# Chaetomium thermophilum CTHT_0045960 (choline-phosphate cytidylyltransferase) [G0S9I0]

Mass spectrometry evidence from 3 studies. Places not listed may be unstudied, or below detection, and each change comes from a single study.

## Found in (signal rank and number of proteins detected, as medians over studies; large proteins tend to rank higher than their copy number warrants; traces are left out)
  mycelium  no. 1400 of 3700 (1 study)
  cultured cells  no. 2000 of 5000 (1 study)

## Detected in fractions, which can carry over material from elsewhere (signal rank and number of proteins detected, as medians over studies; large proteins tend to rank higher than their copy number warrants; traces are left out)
  cultured cells, high-molecular-weight SEC fractions  no. 650 of 3000 (1 study)